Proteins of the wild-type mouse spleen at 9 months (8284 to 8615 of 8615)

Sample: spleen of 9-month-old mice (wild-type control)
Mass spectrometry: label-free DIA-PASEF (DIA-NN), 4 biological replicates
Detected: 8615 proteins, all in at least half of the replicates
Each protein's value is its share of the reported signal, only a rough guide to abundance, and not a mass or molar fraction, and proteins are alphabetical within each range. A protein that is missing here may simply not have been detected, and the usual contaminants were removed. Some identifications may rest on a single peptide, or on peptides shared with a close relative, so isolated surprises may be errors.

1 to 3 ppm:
symbol	name
1600012H06Rik	1600012H06Rik protein
Abcc10	ATP-binding cassette sub-family C member 10
Arfrp1	ADP-ribosylation factor-related protein 1
Atp1a3	Sodium/potassium-transporting ATPase subunit alpha-3
Atp1a4	Sodium/potassium-transporting ATPase subunit alpha-4
Atrn	Attractin
B3gnt8	UDP-GlcNAc:betaGal beta-1,3-N-acetylglucosaminyltransferase 8
Blm	RecQ-like DNA helicase BLM
Brsk2	Serine/threonine-protein kinase BRSK2
Ccdc28b	Coiled-coil domain-containing protein 28B
Ccl19	C-C motif chemokine 19
Ccnd3	G1/S-specific cyclin-D3
Ccne1	G1/S-specific cyclin-E1
Ccr1	C-C chemokine receptor type 1
Cdkal1	Threonylcarbamoyladenosine tRNA methylthiotransferase
Chchd5	Coiled-coil-helix-coiled-coil-helix domain-containing protein 5
Cilp	Cartilage intermediate layer protein 1
Col3a1	Collagen alpha-1(III) chain
Cptp	Ceramide-1-phosphate transfer protein
Dynlt3	Dynein light chain Tctex-type 3
Emilin2	EMILIN-2
Ercc5	DNA excision repair protein ERCC-5
Erf	ETS domain-containing transcription factor ERF
F13b	Coagulation factor XIII B chain
Fem1b	Protein fem-1 homolog B
Galnt4	Polypeptide N-acetylgalactosaminyltransferase 4
Gfi1b	Zinc finger protein Gfi-1b
Gnptab	N-acetylglucosamine-1-phosphotransferase subunits alpha/beta
Gzmb	Granzyme B(G,H)
Ighe	Immunoglobulin heavy constant epsilon
Ighv1-18	Immunoglobulin heavy variable V1-18
Ighv5-16	Immunoglobulin heavy variable 5-16
Ighv8-8	Immunoglobulin heavy variable 8-8
Kbtbd2	Kelch repeat and BTB domain-containing protein 2
Kmt5a	N-lysine methyltransferase KMT5A
Lbp	Lipopolysaccharide-binding protein
Lin7a	Protein lin-7 homolog A
Lnx2	Ligand of Numb protein X 2
Lsm10	U7 snRNA-associated Sm-like protein LSm10
Maml1	Mastermind-like protein 1
Map3k1	Mitogen-activated protein kinase kinase kinase 1
Marveld2	MARVEL domain-containing protein 2
Mboat2	Membrane-bound glycerophospholipid O-acyltransferase 2
Mcc	Mutated in colorectal cancers
Mcrs1	Microspherule protein 1
Mllt10	Protein AF-10
Mphosph6	M-phase phosphoprotein 6
Nlk	Serine/threonine-protein kinase NLK
Nr1h3	Oxysterols receptor LXR-alpha
Nr2c1	Nuclear receptor subfamily 2 group C member 1
Nrip2	Nuclear receptor-interacting protein 2
Ntm	Neurotrimin
Pkd2	Polycystin-2
Pld2	Phospholipase D2
Plod2	Procollagen-lysine,2-oxoglutarate 5-dioxygenase 2
Pms2	Mismatch repair endonuclease PMS2
Ppp1r16b	Protein phosphatase 1 regulatory inhibitor subunit 16B
Ptprb	Receptor-type tyrosine-protein phosphatase beta
Q91WD4	UPF0415 protein C7orf25 homolog
Q9CWB7	Glutaredoxin-like protein C5orf63 homolog
Rab39a	Ras-related protein Rab-39A
Rab3ip	Rab-3A-interacting protein
Rad51	DNA repair protein RAD51 homolog 1
Rbm45	RNA-binding protein 45
Rhbdd2	Rhomboid domain-containing protein 2
Rnf169	E3 ubiquitin-protein ligase RNF169
Sbno2	Protein strawberry notch homolog 2
Sh3bp5l	SH3 domain-binding protein 5-like
Slfn2	Schlafen family member 2
Smad5	Mothers against decapentaplegic homolog 5
Spindoc	Spindlin interactor and repressor of chromatin-binding protein
Stap2	Signal-transducing adaptor protein 2
Tmem161b	Transmembrane protein 161B
Tmem256	Transmembrane protein 256
Tmem50a	Transmembrane protein 50A
Tmem94	Transmembrane protein 94
Tmem9b	Transmembrane protein 9B
Tnfrsf1a	Tumor necrosis factor receptor superfamily member 1A
Trim30d	Tripartite motif-containing 30D
Trpc4ap	Short transient receptor potential channel 4-associated protein
Trpm7	Transient receptor potential cation channel subfamily M member 7
Trps1	Zinc finger transcription factor Trps1
Ube2q2	Ubiquitin-conjugating enzyme E2 Q2
Upk1b	Uroplakin-1b
Uqcc4	Ubiquinol-cytochrome c reductase complex assembly factor 4
Uqcr11	Cytochrome b-c1 complex subunit 10
Usp11	Ubiquitin carboxyl-terminal hydrolase 11
Usp36	Ubiquitin carboxyl-terminal hydrolase 36
Zbtb21	Zinc finger and BTB domain containing 21
Zcrb1	Zinc finger CCHC-type and RNA-binding motif-containing protein 1
Zfyve9	Zinc finger FYVE domain-containing protein
Znf146	Zinc finger protein OZF

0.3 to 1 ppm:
gene	protein
2410002F23Rik	RIKEN cDNA 2410002F23 gene
Actr6	Actin-related protein 6
Acvrl1	Activin receptor type-1-like
Adam23	Disintegrin and metalloproteinase domain-containing protein 23
Adgrg2	Adhesion G-protein coupled receptor G2
Aebp2	Zinc finger protein AEBP2
Agap1	Arf-GAP with GTPase, ANK repeat and PH domain-containing protein 1
Aggf1	Angiogenic factor with G patch and FHA domains 1
Albfm1	Albumin superfamily member 1
Aldh1a3	Retinaldehyde dehydrogenase 3
Alms1	Centrosome-associated protein ALMS1
Amph	Amphiphysin
Ap4s1	AP-4 complex subunit sigma-1
Apba3	Amyloid-beta A4 precursor protein-binding family A member 3
Apbb1	Amyloid beta precursor protein binding family B member 1
Apbb2	Amyloid beta precursor protein binding family B member 2
Arhgap19	Rho GTPase-activating protein 19
Arhgef37	Rho guanine nucleotide exchange factor 37
Arl4c	ADP-ribosylation factor-like protein 4C
Armc5	Armadillo repeat-containing protein 5
Asb3	Ankyrin repeat and SOCS box protein 3
Asb8	Ankyrin repeat and SOCS box protein 8
B4galt7	Beta-1,4-galactosyltransferase 7
Bora	Protein aurora borealis
Bud23	18S rRNA (guanine-N(7))-methyltransferase
Cbx6	Chromobox protein homolog 6
Ccdc126	Coiled-coil domain-containing protein 126
Ccdc9b	Coiled-coil domain-containing protein 9B
Ccser2	Serine-rich coiled-coil domain-containing protein 2
Cd59a	CD59A glycoprotein
Cdc42ep3	Cdc42 effector protein 3
Cdca2	Cell division cycle-associated protein 2
Cdkn1c	Cyclin-dependent kinase inhibitor 1C
Cenpq	Centromere protein Q
Cenpu	Centromere protein U
Cep152	Centrosomal protein of 152 kDa
Ces1a	Carboxylic ester hydrolase
Cfap410	Cilia- and flagella-associated protein 410
Cfhr2	Complement factor H-related 2
Cgas	Cyclic GMP-AMP synthase
Cmtm8	CKLF-like MARVEL transmembrane domain-containing protein 8
Cobl	Protein cordon-bleu
Col11a2	Collagen alpha-2(XI) chain
Crybb3	Beta-crystallin B3
Csf2rb	Cytokine receptor common subunit beta
Cul7	Cullin-7
Cyp2j6	Cytochrome P450 2J6
Cyp2t4	Cytochrome P450, family 2, subfamily t, polypeptide 4
Dnajb5	DnaJ homolog subfamily B member 5
Dnmt3b	DNA (cytosine-5)-methyltransferase 3B
Dolk	Dolichol kinase
Dpagt1	UDP-N-acetylglucosamine--dolichyl-phosphate N-acetylglucosaminephosphotransferase
Dtl	Denticleless protein homolog
Dus2	tRNA-dihydrouridine(20) synthase [NAD(P)+]-like
Eaf1	ELL-associated factor 1
Edem1	ER degradation-enhancing alpha-mannosidase-like protein 1
Edem2	ER degradation-enhancing alpha-mannosidase-like protein 2
Edrf1	Erythroid differentiation-related factor 1
Efcab2	Dynein regulatory complex protein 8
Ell2	RNA polymerase II elongation factor ELL2
Enpp2	Autotaxin
Entpd6	Ectonucleoside triphosphate diphosphohydrolase 6
Epn3	Epsin-3
Eps8l1	Epidermal growth factor receptor kinase substrate 8-like protein 1
Errfi1	ERBB receptor feedback inhibitor 1
Espl1	Separin
Evi2a	Protein EVI2A
Ext1	Exostosin-1
Extl2	Exostosin-like 2
Fam111a	Serine protease FAM111A
Fam241b	Protein FAM241B
Fbf1	Fas-binding factor 1
Fbxo5	F-box only protein 5
Fcn2	Ficolin-2
Fsaf1	Uncharacterized protein
Gas2l1	GAS2-like protein 1
Ggnbp2	Gametogenetin-binding protein 2
Gkap1	G kinase-anchoring protein 1
Glipr1	Glioma pathogenesis-related protein 1
Gng7	Guanine nucleotide-binding protein G(I)/G(S)/G(O) subunit gamma-7
Gorasp1	Golgi reassembly-stacking protein 1
Gpr108	Protein GPR108
Gpr155	Lysosomal cholesterol signaling protein
Gpr180	Integral membrane protein GPR180
Grpel2	GrpE protein homolog 2, mitochondrial
Herc3	Hect domain and RLD 3
Hmg20b	SWI/SNF-related matrix-associated actin-dependent regulator of chromatin subfamily E member 1-related
Ifitm6	Interferon induced transmembrane protein 6
Ift140	Intraflagellar transport protein 140 homolog
Iftap	Intraflagellar transport-associated protein
Ighv1-55	Immunoglobulin heavy variable 1-55
Ighv13-2	Immunoglobulin heavy variable 13-2
Ighv2-5	Immunoglobulin heavy variable 2-5
Ighv7-4	Immunoglobulin heavy variable 7-4
Itgb4	Integrin beta-4
Izumo1r	Sperm-egg fusion protein Juno
Jarid2	Protein Jumonji
Jmjd8	JmjC domain-containing protein 8
Kansl1	KAT8 regulatory NSL complex subunit 1
Kctd7	BTB/POZ domain-containing protein KCTD7
Klhdc10	Kelch domain-containing protein 10
Klhdc8a	Kelch domain-containing protein 8A
Klhl22	Kelch-like protein 22
Leprot	Leptin receptor gene-related protein
Lsm5	LSM5 homolog, U6 small nuclear RNA and mRNA degradation associated
Mapk11	Mitogen-activated protein kinase 11
Maz	Myc-associated zinc finger protein
Mb21d2	Nucleotidyltransferase MB21D2
Mbtd1	MBT domain-containing protein 1
Med11	Mediator of RNA polymerase II transcription subunit 11
Mettl15	12S rRNA N(4)-cytidine methyltransferase METTL15
Mfsd2b	Sphingosine-1-phosphate transporter MFSD2B
Mfsd6	Major facilitator superfamily domain-containing protein 6
Mgat5	Alpha-1,6-mannosylglycoprotein 6-beta-N-acetylglucosaminyltransferase A
Mpz	Myelin protein P0
Mtfr1	Mitochondrial fission regulator 1
Ndufa1	NADH dehydrogenase [ubiquinone] 1 alpha subcomplex subunit 1
Neurl4	Neuralized-like protein 4
Nhej1	Non-homologous end-joining factor 1
Nktr	NK-tumor recognition protein
Nlrp1b	NACHT, LRR and PYD domains-containing protein 1b allele 3
Nrp2	Neuropilin-2
Nt5m	5'(3')-deoxyribonucleotidase, mitochondrial
Nudt22	Uridine diphosphate glucose pyrophosphatase NUDT22
Orm2	Alpha-1-acid glycoprotein 2
Paat	ATPase PAAT
Pard3b	Partitioning defective 3 homolog B
Pgk2	Phosphoglycerate kinase 2
Pick1	PRKCA-binding protein
Pign	GPI ethanolamine phosphate transferase 1
Plau	Urokinase-type plasminogen activator
Plcxd3	PI-PLC X domain-containing protein 3
Pnisr	Arginine/serine-rich protein PNISR
Pole2	DNA polymerase epsilon subunit 2
Polg	DNA polymerase subunit gamma-1
Ppp1r13b	Apoptosis-stimulating of p53 protein 1
Prrx1	Paired mesoderm homeobox protein 1
Prss3b	trypsin
Ptrh1	Probable peptidyl-tRNA hydrolase
Q7M084	Kininogen, LMW
Rad54l2	Helicase ARIP4
Rassf9	Ras association domain-containing protein 9
Rbis	Ribosomal biogenesis factor
Rbm12b1	RNA-binding protein 12B-A
Rell1	RELT-like protein 1
Rest	RE1-silencing transcription factor
Rfxank	DNA-binding protein RFXANK
Rhod	Rho-related GTP-binding protein RhoD
Rims1	Regulating synaptic membrane exocytosis protein 1
Rin2	Ras and Rab interactor 2
Rit1	GTP-binding protein Rit1
Rlf	Rearranged L-myc fusion sequence
Rnf111	E3 ubiquitin-protein ligase Arkadia
Romo1	Reactive oxygen species modulator 1
Rsc1a1	Regulatory solute carrier protein family 1 member 1
Samd11	Sterile alpha motif domain-containing protein 11
Samd14	Sterile alpha motif domain-containing protein 14
Scaper	S phase cyclin A-associated protein in the ER
Scn7a	Sodium channel protein type 7 subunit alpha
Senp2	Sentrin-specific protease 2
Senp6	Sentrin-specific protease 6
Sesn2	Sestrin-2
Sipa1l3	Signal-induced proliferation-associated 1-like protein 3
Slc16a2	Monocarboxylate transporter 8
Slc1a4	Neutral amino acid transporter A
Slc25a28	Mitoferrin-2
Slc26a2	Sulfate transporter
Slc2a8	Solute carrier family 2, facilitated glucose transporter member 8
Slc35d2	Nucleotide sugar transporter SLC35D2
Slc41a3	Solute carrier family 41 member 3
Slc9a8	Sodium/hydrogen exchanger 8
Snx10	Sorting nexin-10
Sorcs2	VPS10 domain-containing receptor SorCS2
Spry4	Protein sprouty homolog 4
Srpx	Sushi-repeat-containing protein SRPX
St3gal4	CMP-N-acetylneuraminate-beta-galactosamide-alpha-2,3-sialyltransferase 4
Stxbp6	Syntaxin-binding protein 6
Svbp	Small vasohibin-binding protein
Tab3	TGF-beta-activated kinase 1 and MAP3K7-binding protein 3
Tatdn2	TatD DNase domain containing 2
Tcea3	Transcription elongation factor A protein 3
Tcf4	Transcription factor 4
Tfap4	BHLH domain-containing protein
Tfb2m	Dimethyladenosine transferase 2, mitochondrial
Tmem120b	Transmembrane protein 120B
Tmem259	Membralin
Tmem9	Proton-transporting V-type ATPase complex assembly regulator TMEM9
Tmod4	Tropomodulin-4
Tmub2	Transmembrane and ubiquitin-like domain-containing protein 2
Tnfaip3	Tumor necrosis factor alpha-induced protein 3
Tpgs1	Tubulin polyglutamylase complex subunit 1
Tpsb2	Tryptase beta-2
Traf3ip2	E3 ubiquitin ligase TRAF3IP2
Trim35	E3 ubiquitin-protein ligase TRIM35
Tsku	Tsukushi
Ttf1	Transcription termination factor 1
Tti1	TELO2-interacting protein 1 homolog
Ttk	Dual specificity protein kinase TTK
Tuba1c	Tubulin alpha-1C chain
Twnk	Twinkle mtDNA helicase
Uqcc6	Ubiquinol-cytochrome c reductase complex assembly factor 6
Vps54	Vacuolar protein sorting-associated protein 54
Yes1	Tyrosine-protein kinase Yes
Zfp748	Uncharacterized protein
Zmat3	Zinc finger matrin-type protein 3
Znf516	Zinc finger protein 516
Znf654	Zinc finger protein 654
Znf691	Zinc finger protein 691
Znf740	Zinc finger protein 740

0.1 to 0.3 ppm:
gene_name	protein
Bhlhe40	Class E basic helix-loop-helix protein 40
Cenpi	Centromere protein I
Clk4	Dual specificity protein kinase CLK4
Crls1	Cardiolipin synthase (CMP-forming)
Cyp2b23	Cytochrome P450
Eif1a	Eukaryotic translation initiation factor 1A
Extl1	Exostosin-like 1
Fnip2	Folliculin-interacting protein 2
Gins1	DNA replication complex GINS protein PSF1
Gtdc1	tRNA-queuosine alpha-mannosyltransferase
Kbtbd7	Kelch repeat and BTB (POZ) domain containing 7
Kdm4b	Lysine-specific demethylase 4B
Kifc3	Kinesin-like protein KIFC3
Ltb4r	Leukotriene B4 receptor 1
Mis18bp1	Mis18-binding protein 1
N4bp2l1	NEDD4-binding protein 2-like 1
Nbr1	Next to BRCA1 gene 1 protein
P03976	Ig kappa chain V-II region 17S29.1
Phc3	Polyhomeotic-like protein 3
Plpp2	Phospholipid phosphatase 2
Rhoj	Rho-related GTP-binding protein RhoJ
Rnf168	E3 ubiquitin-protein ligase RNF168
Robo4	Roundabout homolog 4
Sass6	Spindle assembly abnormal protein 6 homolog
Slc22a4	Solute carrier family 22 member 4
Slc26a6	Solute carrier family 26 member 6
Ssx2ip	Afadin- and alpha-actinin-binding protein
Tead1	Transcriptional enhancer factor TEF-1
Tmem234	Transmembrane protein 234
Xylt2	Xylosyltransferase 2

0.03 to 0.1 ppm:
symbol	name
Aar2	Protein AAR2 homolog